**Krt18, IF rod domain-containing protein, Cavia porcellus [H0UYZ2]**

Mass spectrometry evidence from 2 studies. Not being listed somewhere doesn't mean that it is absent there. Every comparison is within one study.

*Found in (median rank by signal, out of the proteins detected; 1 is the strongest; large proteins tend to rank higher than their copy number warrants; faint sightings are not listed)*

- choroid; #260 of 6700 (1 study)
- sclera; #3100 of 6100 (1 study)

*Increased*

- aortic constriction plus isoproterenol heart failure vs sham control, in left ventricle free wall of guinea pig hearts: 2.3x (n=4)